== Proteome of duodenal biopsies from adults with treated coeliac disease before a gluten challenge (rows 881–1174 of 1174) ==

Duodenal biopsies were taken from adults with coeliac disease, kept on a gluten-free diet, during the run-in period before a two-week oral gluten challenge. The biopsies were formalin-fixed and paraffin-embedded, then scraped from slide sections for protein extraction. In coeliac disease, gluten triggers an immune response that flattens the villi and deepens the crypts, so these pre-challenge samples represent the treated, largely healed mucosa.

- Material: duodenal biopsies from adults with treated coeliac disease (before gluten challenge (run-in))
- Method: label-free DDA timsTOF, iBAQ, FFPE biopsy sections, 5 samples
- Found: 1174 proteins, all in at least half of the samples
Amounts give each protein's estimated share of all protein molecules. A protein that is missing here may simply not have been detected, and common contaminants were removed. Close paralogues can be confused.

881. RUVBL2, RuvB-like 2: 57 ppm
882. DDX19B/DDX19A, ATP-dependent RNA helicase DDX19B: 57 ppm
883. TOR1AIP1, Torsin-1A-interacting protein 1: 57 ppm
884. ITGB4, Integrin beta-4: 57 ppm
885. TAP2, Antigen peptide transporter 2: 57 ppm
886. CYP3A4/CYP3A7, Cytochrome P450 3A4: 57 ppm
887. RBM14, RNA-binding protein 14: 56 ppm
888. TRIM25, E3 ubiquitin/ISG15 ligase TRIM25: 56 ppm
889. TNPO1, Transportin-1: 56 ppm
890. SF3B1, Splicing factor 3B subunit 1: 56 ppm
891. SEC23B, Protein transport protein Sec23B: 56 ppm
892. NADK2, NAD kinase 2, mitochondrial: 56 ppm
893. PSMC6, 26S proteasome regulatory subunit 10B: 56 ppm
894. DDX5, Probable ATP-dependent RNA helicase DDX5: 55 ppm
895. ATP2A3, Sarcoplasmic/endoplasmic reticulum calcium ATPase 3: 55 ppm
896. STIP1, Stress-induced-phosphoprotein 1: 55 ppm
897. PSMD3, 26S proteasome non-ATPase regulatory subunit 3: 55 ppm
898. AP1B1, AP-1 complex subunit beta-1: 54 ppm
899. HDGF, Hepatoma-derived growth factor: 54 ppm
900. ICAM1, Intercellular adhesion molecule 1: 54 ppm
901. FBL, rRNA 2'-O-methyltransferase fibrillarin: 54 ppm
902. EIF3A, Eukaryotic translation initiation factor 3 subunit A: 54 ppm
903. GLUD1/GLUD2, Glutamate dehydrogenase 1, mitochondrial: 54 ppm
904. TTLL12, Tubulin--tyrosine ligase-like protein 12: 54 ppm
905. PALLD, Palladin: 54 ppm
906. SLC27A4, Long-chain fatty acid transport protein 4: 54 ppm
907. LRRFIP1, Leucine-rich repeat flightless-interacting protein 1: 54 ppm
908. RTRAF, RNA transcription, translation and transport factor protein: 54 ppm
909. API5, Apoptosis inhibitor 5: 54 ppm
910. RBM47, RNA-binding protein 47: 54 ppm
911. FAM120A, Constitutive coactivator of PPAR-gamma-like protein 1: 54 ppm
912. FARSB, Phenylalanine--tRNA ligase beta subunit: 54 ppm
913. NIBAN2, Protein Niban 2: 53 ppm
914. APOL2, Apolipoprotein L2: 53 ppm
915. XDH, Xanthine dehydrogenase/oxidase: 53 ppm
916. LMO7, LIM domain only protein 7: 53 ppm
917. GOLGA2, Golgin subfamily A member 2: 52 ppm
918. MYL9, Myosin regulatory light polypeptide 9: 52 ppm
919. DPYSL3, Dihydropyrimidinase-related protein 3: 52 ppm
920. SEC24C, Protein transport protein Sec24C: 52 ppm
921. RARS1, Arginine--tRNA ligase, cytoplasmic: 51 ppm
922. MAGOHB/MAGOH, Protein mago nashi homolog 2: 51 ppm
923. NUDC, Nuclear migration protein nudC: 51 ppm
924. LAMB2, Laminin subunit beta-2: 51 ppm
925. HCLS1, Hematopoietic lineage cell-specific protein: 50 ppm
926. NSF, Vesicle-fusing ATPase: 49 ppm
927. IARS2, Isoleucine--tRNA ligase, mitochondrial: 49 ppm
928. RABEP2, Rab GTPase-binding effector protein 2: 49 ppm
929. EHHADH, Peroxisomal bifunctional enzyme: 49 ppm
930. NUMA1, Nuclear mitotic apparatus protein 1: 49 ppm
931. ZC3HAV1, Zinc finger CCCH-type antiviral protein 1: 49 ppm
932. CES1, Liver carboxylesterase 1: 49 ppm
933. PCCA, Propionyl-CoA carboxylase alpha chain, mitochondrial: 49 ppm
934. EPHX2, Bifunctional epoxide hydrolase 2: 48 ppm
935. MYO1D, Unconventional myosin-Id: 48 ppm
936. PRXL2A, Peroxiredoxin-like 2A: 47 ppm
937. ANXA13, Annexin A13: 47 ppm
938. ATP2B1, Plasma membrane calcium-transporting ATPase 1: 47 ppm
939. XPNPEP1, Xaa-Pro aminopeptidase 1: 46 ppm
940. NES, Nestin: 46 ppm
941. ILVBL, 2-hydroxyacyl-CoA lyase 2: 46 ppm
942. ERLIN2, Erlin-2: 45 ppm
943. RALY, RNA-binding protein Raly: 45 ppm
944. POF1B, Protein POF1B: 44 ppm
945. AOC1, Diamine oxidase [copper-containing]: 44 ppm
946. IQGAP2, Ras GTPase-activating-like protein IQGAP2: 44 ppm
947. SEC24B, Protein transport protein Sec24B: 43 ppm
948. TNS1, Tensin-1: 43 ppm
949. TNC, Tenascin: 42 ppm
950. PBLD, Phenazine biosynthesis-like domain-containing protein: 42 ppm
951. EPRS1, Bifunctional glutamate/proline--tRNA ligase: 42 ppm
952. DRG1, Developmentally-regulated GTP-binding protein 1: 41 ppm
953. SH3GL1/SH3GL2, Endophilin-A2: 41 ppm
954. SLC25A24, Mitochondrial adenyl nucleotide antiporter SLC25A24: 41 ppm
955. PFKP, ATP-dependent 6-phosphofructokinase, platelet type: 41 ppm
956. CGN, Cingulin: 41 ppm
957. GSDMB, Gasdermin-B: 41 ppm
958. IL16, Pro-interleukin-16: 40 ppm
959. HACD3, Very-long-chain (3R)-3-hydroxyacyl-CoA dehydratase 3: 40 ppm
960. PALM, Paralemmin-1: 40 ppm
961. ACTR3, Actin-related protein 3: 40 ppm
962. SCG2, Secretogranin-2: 40 ppm
963. SLIRP, SRA stem-loop-interacting RNA-binding protein, mitochondrial: 40 ppm
964. PML, Protein PML: 40 ppm
965. DAP3, Small ribosomal subunit protein mS29: 40 ppm
966. ERP44, Endoplasmic reticulum resident protein 44: 40 ppm
967. CDS2, Phosphatidate cytidylyltransferase 2: 40 ppm
968. PPP1R1B, Protein phosphatase 1 regulatory subunit 1B: 40 ppm
969. PTPRC, Receptor-type tyrosine-protein phosphatase C: 39 ppm
970. TYMP, Thymidine phosphorylase: 39 ppm
971. ALDH7A1, Alpha-aminoadipic semialdehyde dehydrogenase: 39 ppm
972. EIF3E, Eukaryotic translation initiation factor 3 subunit E: 39 ppm
973. ITGA6, Integrin alpha-6: 39 ppm
974. PKP2, Plakophilin-2: 39 ppm
975. IGBP1, Immunoglobulin-binding protein 1: 38 ppm
976. MTDH, Protein LYRIC: 38 ppm
977. CAST, Calpastatin: 38 ppm
978. ERAP2, Endoplasmic reticulum aminopeptidase 2: 38 ppm
979. HDHD5, Haloacid dehalogenase-like hydrolase domain-containing 5: 38 ppm
980. AFG3L2, Mitochondrial inner membrane m-AAA protease component AFG3L2: 38 ppm
981. FGB, Fibrinogen beta chain: 37 ppm
982. USP5, Ubiquitin carboxyl-terminal hydrolase 5: 37 ppm
983. DDAH2, Putative hydrolase DDAH2: 37 ppm
984. SLC6A19, Sodium-dependent neutral amino acid transporter B(0)AT1: 37 ppm
985. DPP7, Dipeptidyl peptidase 2: 36 ppm
986. COL15A1, Collagen alpha-1(XV) chain: 36 ppm
987. CORO7, Coronin-7: 36 ppm
988. STT3B, Dolichyl-diphosphooligosaccharide--protein glycosyltransferase subunit STT3B: 36 ppm
989. RANGAP1, Ran GTPase-activating protein 1: 36 ppm
990. ACSL3/ACSL4, Fatty acid CoA ligase Acsl3: 36 ppm
991. FAH, Fumarylacetoacetase: 36 ppm
992. FUBP1, Far upstream element-binding protein 1: 35 ppm
993. TPR, Nucleoprotein TPR: 35 ppm
994. CTNNB1, Catenin beta-1: 35 ppm
995. LONP1, Lon protease homolog, mitochondrial: 35 ppm
996. PCYT1A/PCYT1B, Choline-phosphate cytidylyltransferase A: 34 ppm
997. RETSAT, All-trans-retinol 13,14-reductase: 34 ppm
998. ALG2, Alpha-1,3/1,6-mannosyltransferase ALG2: 34 ppm
999. PYGB, Glycogen phosphorylase, brain form: 34 ppm
1000. DNM2, Dynamin-2: 34 ppm
1001. SMTN, Smoothelin: 34 ppm
1002. GALM, Galactose mutarotase: 34 ppm
1003. BCAM, Basal cell adhesion molecule: 34 ppm
1004. CARS1, Cysteine--tRNA ligase, cytoplasmic: 33 ppm
1005. PKP3, Plakophilin-3: 33 ppm
1006. TINAGL1, Tubulointerstitial nephritis antigen-like: 33 ppm
1007. LAMA5, Laminin subunit alpha-5: 33 ppm
1008. BAG6, Large proline-rich protein BAG6: 33 ppm
1009. SLC12A2, Solute carrier family 12 member 2: 33 ppm
1010. CAPZB, F-actin-capping protein subunit beta: 33 ppm
1011. TIMM44, Mitochondrial import inner membrane translocase subunit TIM44: 33 ppm
1012. RAD23B, UV excision repair protein RAD23 homolog B: 32 ppm
1013. STXBP2, Syntaxin-binding protein 2: 32 ppm
1014. PGLS, 6-phosphogluconolactonase: 32 ppm
1015. SSB, Lupus La protein: 32 ppm
1016. SYNPO, Synaptopodin: 32 ppm
1017. KANK2, KN motif and ankyrin repeat domain-containing protein 2: 32 ppm
1018. KIF5B, Kinesin-1 heavy chain: 31 ppm
1019. SGCD, Delta-sarcoglycan: 31 ppm
1020. UBTF, Nucleolar transcription factor 1: 31 ppm
1021. ADH1B/ADH1A, All-trans-retinol dehydrogenase [NAD(+)] ADH1B: 31 ppm
1022. HK1, Hexokinase-1: 31 ppm
1023. FLOT1, Flotillin-1: 31 ppm
1024. SNX1, Sorting nexin-1: 31 ppm
1025. TARS1, Threonine--tRNA ligase 1, cytoplasmic: 31 ppm
1026. DCPS, m7GpppX diphosphatase: 31 ppm
1027. ABCF1, ATP-binding cassette sub-family F member 1: 31 ppm
1028. TM9SF3, Transmembrane 9 superfamily member 3: 31 ppm
1029. UGT2A3, UDP-glucuronosyltransferase 2A3: 30 ppm
1030. RAVER1, Ribonucleoprotein PTB-binding 1: 30 ppm
1031. OTC, Ornithine transcarbamylase, mitochondrial: 30 ppm
1032. DDC, Aromatic-L-amino-acid decarboxylase: 30 ppm
1033. VILL, Villin-like protein: 30 ppm
1034. ADSL, Adenylosuccinate lyase: 30 ppm
1035. FBLN1, Fibulin-1: 30 ppm
1036. FKBP4, Peptidyl-prolyl cis-trans isomerase FKBP4: 30 ppm
1037. PPP1R12A, Protein phosphatase 1 regulatory subunit 12A: 29 ppm
1038. GGT5, Glutathione hydrolase 5 proenzyme: 29 ppm
1039. CNP, 2',3'-cyclic-nucleotide 3'-phosphodiesterase: 29 ppm
1040. PPP1R7, Protein phosphatase 1 regulatory subunit 7: 29 ppm
1041. BCAP31, B-cell receptor-associated protein 31: 29 ppm
1042. LAMA4, Laminin subunit alpha-4: 29 ppm
1043. CDHR5, Cadherin-related family member 5: 29 ppm
1044. EIF4A1, Eukaryotic initiation factor 4A-I: 28 ppm
1045. CYRIB, CYFIP-related Rac1 interactor B: 28 ppm
1046. AP2A2, AP-2 complex subunit alpha-2: 28 ppm
1047. ALDH1A3, Retinaldehyde dehydrogenase 3: 28 ppm
1048. MGAM, Maltase-glucoamylase: 28 ppm
1049. ACIN1, Apoptotic chromatin condensation inducer in the nucleus: 28 ppm
1050. PRKAA1, 5'-AMP-activated protein kinase catalytic subunit alpha-1: 27 ppm
1051. MME, Neprilysin: 27 ppm
1052. ARFGAP3, ADP-ribosylation factor GTPase-activating protein 3: 27 ppm
1053. XRN2, 5'-3' exoribonuclease 2: 27 ppm
1054. WASF2, Actin-binding protein WASF2: 27 ppm
1055. SNX6, Sorting nexin-6: 27 ppm
1056. IARS1, Isoleucine--tRNA ligase, cytoplasmic: 27 ppm
1057. ATP6V1B2, V-type proton ATPase subunit B, brain isoform: 27 ppm
1058. MATN2, Matrilin-2: 27 ppm
1059. MYO18A, Unconventional myosin-XVIIIa: 26 ppm
1060. ARPC1A, Actin-related protein 2/3 complex subunit 1A: 26 ppm
1061. CCAR2, Cell cycle and apoptosis regulator protein 2: 26 ppm
1062. NNT, NAD(P) transhydrogenase, mitochondrial: 26 ppm
1063. GOLIM4, Golgi integral membrane protein 4: 25 ppm
1064. CRAT, Carnitine O-acetyltransferase: 25 ppm
1065. DDX1, ATP-dependent RNA helicase DDX1: 25 ppm
1066. SF3B3, Splicing factor 3B subunit 3: 25 ppm
1067. ATP6V1A, V-type proton ATPase catalytic subunit A: 25 ppm
1068. COL4A1, Collagen alpha-1(IV) chain: 25 ppm
1069. CAD, Multifunctional protein CAD: 24 ppm
1070. UGP2, UTP--glucose-1-phosphate uridylyltransferase: 24 ppm
1071. CSNK2A3/CSNK2A1, Casein kinase II subunit alpha 3: 24 ppm
1072. SLC25A12, Electrogenic aspartate/glutamate antiporter SLC25A12, mitochondrial: 24 ppm
1073. SEC24A, Protein transport protein Sec24A: 23 ppm
1074. ARFIP2, Arfaptin-2: 23 ppm
1075. CYP2S1, Cytochrome P450 2S1: 23 ppm
1076. EPS8L3, Epidermal growth factor receptor kinase substrate 8-like protein 3: 23 ppm
1077. AP1M1, AP-1 complex subunit mu-1: 23 ppm
1078. TBCB, Tubulin-folding cofactor B: 22 ppm
1079. SUGT1, Protein SGT1 homolog: 22 ppm
1080. TFRC, Transferrin receptor protein 1: 22 ppm
1081. MAN2B1, Lysosomal alpha-mannosidase: 22 ppm
1082. GLG1, Golgi apparatus protein 1: 22 ppm
1083. C4A/C4B, Complement C4-A: 22 ppm
1084. CD2AP, CD2-associated protein: 22 ppm
1085. OPA1, Dynamin-like GTPase OPA1, mitochondrial: 21 ppm
1086. COL14A1, Collagen alpha-1(XIV) chain: 21 ppm
1087. ITGA5, Integrin alpha-5: 21 ppm
1088. LARS1, Leucine--tRNA ligase, cytoplasmic: 21 ppm
1089. NMT1, Glycylpeptide N-tetradecanoyltransferase 1: 20 ppm
1090. ACLY, ATP-citrate synthase: 20 ppm
1091. EPS15L1, Epidermal growth factor receptor substrate 15-like 1: 20 ppm
1092. LAMB1, Laminin subunit beta-1: 20 ppm
1093. HRG, Histidine-rich glycoprotein: 20 ppm
1094. PRKDC, DNA-dependent protein kinase catalytic subunit: 19 ppm
1095. NOMO2/NOMO1/NOMO3, BOS complex subunit NOMO2: 19 ppm
1096. HSPA4, Heat shock 70 kDa protein 4: 19 ppm
1097. TF, Serotransferrin: 19 ppm
1098. SRRT, Serrate RNA effector molecule homolog: 19 ppm
1099. ITIH2, Inter-alpha-trypsin inhibitor heavy chain H2: 19 ppm
1100. MCM3, DNA replication licensing factor MCM3: 19 ppm
1101. GCN1, Stalled ribosome sensor GCN1: 19 ppm
1102. ACBD3, Golgi resident protein GCP60: 18 ppm
1103. MYH10, Myosin-10: 18 ppm
1104. STAT3, Signal transducer and activator of transcription 3: 18 ppm
1105. FLNC, Filamin-C: 18 ppm
1106. HIP1R, Huntingtin-interacting protein 1-related protein: 18 ppm
1107. PSMD12, 26S proteasome non-ATPase regulatory subunit 12: 18 ppm
1108. PRPF6, Pre-mRNA-processing factor 6: 17 ppm
1109. FYCO1, FYVE and coiled-coil domain-containing protein 1: 17 ppm
1110. GLS, Glutaminase kidney isoform, mitochondrial: 17 ppm
1111. TUBG1/TUBG2, Tubulin gamma-1 chain: 17 ppm
1112. SLC2A1, Solute carrier family 2, facilitated glucose transporter member 1: 17 ppm
1113. CCT7, T-complex protein 1 subunit eta: 17 ppm
1114. ABCD3, ATP-binding cassette sub-family D member 3: 17 ppm
1115. AP2A1/AP2A2, AP-2 complex subunit alpha-1: 17 ppm
1116. IPO5, Importin-5: 17 ppm
1117. EXOC4, Exocyst complex component 4: 17 ppm
1118. HNRNPUL1, Heterogeneous nuclear ribonucleoprotein U-like protein 1: 17 ppm
1119. HID1, Protein HID1: 17 ppm
1120. GTF2I, General transcription factor II-I: 16 ppm
1121. SPR, Sepiapterin reductase: 16 ppm
1122. DDX21, Nucleolar RNA helicase 2: 16 ppm
1123. AKAP12, A-kinase anchor protein 12: 16 ppm
1124. EIF5, Eukaryotic translation initiation factor 5: 15 ppm
1125. FLOT2, Flotillin-2: 15 ppm
1126. OPLAH, 5-oxoprolinase: 15 ppm
1127. AGPS, Alkyldihydroxyacetonephosphate synthase, peroxisomal: 15 ppm
1128. EPPK1, Epiplakin: 15 ppm
1129. NUP205, Nuclear pore complex protein Nup205: 15 ppm
1130. TJP2, Tight junction protein 2: 15 ppm
1131. FASN, Fatty acid synthase: 15 ppm
1132. AARS1, Alanine--tRNA ligase, cytoplasmic: 15 ppm
1133. MCCC2, Methylcrotonoyl-CoA carboxylase beta chain, mitochondrial: 15 ppm
1134. CPT2, Carnitine O-palmitoyltransferase 2, mitochondrial: 14 ppm
1135. NOP56, Nucleolar protein 56: 14 ppm
1136. YARS1, Tyrosine--tRNA ligase, cytoplasmic: 14 ppm
1137. SLC4A7, Sodium bicarbonate cotransporter 3: 14 ppm
1138. BLMH, Bleomycin hydrolase: 14 ppm
1139. HNRNPL, Heterogeneous nuclear ribonucleoprotein L: 14 ppm
1140. EIF4G1, Eukaryotic translation initiation factor 4 gamma 1: 13 ppm
1141. MYO15B, Unconventional myosin-XVB: 13 ppm
1142. GARS1, Glycine--tRNA ligase: 13 ppm
1143. EFTUD2, 116 kDa U5 small nuclear ribonucleoprotein component: 13 ppm
1144. GPD2, Glycerol-3-phosphate dehydrogenase, mitochondrial: 12 ppm
1145. DNHD1, Dynein heavy chain domain-containing protein 1: 12 ppm
1146. SPAG9, C-Jun-amino-terminal kinase-interacting protein 4: 12 ppm
1147. SNRNP200, U5 small nuclear ribonucleoprotein 200 kDa helicase: 12 ppm
1148. MRPL38, Large ribosomal subunit protein mL38: 12 ppm
1149. FERMT2, Fermitin family homolog 2: 12 ppm
1150. AFDN, Afadin: 11 ppm
1151. SF3A1, Splicing factor 3A subunit 1: 11 ppm
1152. CLUH, Clustered mitochondria protein homolog: 11 ppm
1153. PDE12, 2',5'-phosphodiesterase 12: 11 ppm
1154. XPO1, Exportin-1: 10 ppm
1155. ANK3, Ankyrin-3: 10 ppm
1156. PRPF8, Pre-mRNA-processing-splicing factor 8: 9.8 ppm
1157. UPF1, Regulator of nonsense transcripts 1: 9.8 ppm
1158. LRBA, Lipopolysaccharide-responsive and beige-like anchor protein: 9.7 ppm
1159. PHGDH, D-3-phosphoglycerate dehydrogenase: 9 ppm
1160. UTRN, Utrophin: 8.9 ppm
1161. PFAS, Phosphoribosylformylglycinamidine synthase: 8.4 ppm
1162. ITGA2, Integrin alpha-2: 8.2 ppm
1163. SART1, U4/U6.U5 tri-snRNP-associated protein 1: 8.1 ppm
1164. HUWE1, E3 ubiquitin-protein ligase HUWE1: 7.7 ppm
1165. KTN1, Kinectin: 7.6 ppm
1166. TJP1, Tight junction protein 1: 7.5 ppm
1167. USP9X, Ubiquitin carboxyl-terminal hydrolase 9X: 7.4 ppm
1168. FAM83H, Protein FAM83H: 6.1 ppm
1169. APOB, Apolipoprotein B-100: 5.4 ppm
1170. PDK1, [Pyruvate dehydrogenase (acetyl-transferring)] kinase isozyme 1, mitochondrial: 4.4 ppm
1171. SRRM2, Serine/arginine repetitive matrix protein 2: 3.5 ppm
1172. RANBP2, E3 SUMO-protein ligase RanBP2: 3.1 ppm
1173. MYOF, Myoferlin: 2.8 ppm
1174. UBR4, E3 ubiquitin-protein ligase UBR4: 1.4 ppm